# TG 16:0_18:0_22:4

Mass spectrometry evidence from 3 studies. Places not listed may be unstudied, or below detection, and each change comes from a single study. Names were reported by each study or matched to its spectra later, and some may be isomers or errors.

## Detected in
- subcutaneous adipose tissue (Homo sapiens); 1 study
- visceral adipose tissue (Homo sapiens); 1 study
- U2OS cells (Homo sapiens); 1 study
- pancreatic tumor cancer cells (Mus musculus); 1 study

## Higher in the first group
- dimerizer (8 h) vs untreated — human U2OS osteosarcoma cells expressing Dmr-PERK — 2.9x (n=3)
- dimerizer (24 h) vs untreated — human U2OS osteosarcoma cells expressing Dmr-PERK — 7x (n=3)